# Plasma lipids in rats fed high-amylose resistant starch versus waxy starch, negative-ion LC-MS

Rats received either a high-amylose resistant-starch diet or a control diet with waxy amylopectin starch. Resistant starch escapes digestion in the small intestine and is fermented by colonic microbes. Plasma lipids were profiled by reversed-phase LC-MS in negative ion mode.

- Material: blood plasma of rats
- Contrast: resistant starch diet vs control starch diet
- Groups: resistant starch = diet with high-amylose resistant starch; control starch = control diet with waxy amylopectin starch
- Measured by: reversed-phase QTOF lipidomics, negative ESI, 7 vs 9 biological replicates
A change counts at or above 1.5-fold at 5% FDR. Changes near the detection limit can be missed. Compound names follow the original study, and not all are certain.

Of 57 compounds compared, none was higher and 1 lower in “resistant starch” than in “control starch”.

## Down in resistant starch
molecule	factor	q
PE 38:4	1.6-fold	6e-05

PE 38:4 is lower on resistant starch, by about 1.6-fold. In plasma this species is most likely a stearoyl-arachidonoyl phosphatidylethanolamine.